**nqrF, Na(+)-translocating NADH-quinone reductase subunit F, Pseudomonas aeruginosa**

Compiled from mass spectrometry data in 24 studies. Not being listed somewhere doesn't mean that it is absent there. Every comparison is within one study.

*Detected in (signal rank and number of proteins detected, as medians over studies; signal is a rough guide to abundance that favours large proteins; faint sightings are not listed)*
cultured cells (Pseudomonas aeruginosa with Pseudomonas phage WCHPA-P1) [no. 500 of 3400 (1 study)]
cultured cells (Pseudomonas aeruginosa with Pseudomonas phage phiKZ) [no. 710 of 3000 (2 studies, 700 to 720)]
cultured cells [no. 870 of 2600 (20 studies, middle half 580 to 1200)]
intracellular in epithelial cells (Pseudomonas aeruginosa with Homo sapiens) [no. 1400 of 4200 (1 study)]

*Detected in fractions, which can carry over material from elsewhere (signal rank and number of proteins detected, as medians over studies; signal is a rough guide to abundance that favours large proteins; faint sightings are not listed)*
cultured cells, polyphosphate granule-enriched pellet [no. 180 of 720 (1 study)]
cultured cells, membranes [no. 600 of 3600 (1 study)]

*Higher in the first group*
Pseudomonas aeruginosa clinical isolate LESB58 grown in cation-adjusted Mueller-Hinton broth; carbenicillin (4 h) vs untreated 4 h control: 2x (n=4)
Pseudomonas aeruginosa cultured in LB medium to early stationary phase; oxaborole-resistant mutant 5 vs wild type: 2.4x (n=4)
Pseudomonas aeruginosa cultured in LB medium to early stationary phase; oxaborole-resistant mutant 7 vs wild type: 2.5x (n=4)
Pseudomonas aeruginosa cultured in LB medium to early stationary phase; oxaborole-resistant mutant 10 vs wild type: 3.3x (n=4)
Pseudomonas aeruginosa cultured in LB medium to early stationary phase; oxaborole-resistant mutant 11 vs wild type: 3x (n=4)
Pseudomonas aeruginosa UCBPP-PA14 cells in MOPS minimal medium; nutrient-replete growth vs 48 h nitrogen starvation: 3.4x (n=4)

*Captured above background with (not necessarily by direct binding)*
probe-labelled, biotin-enriched proteins from Pseudomonas aeruginosa PAO1 cells; heme probe IW28 vs DMSO: 2.1x (n=4)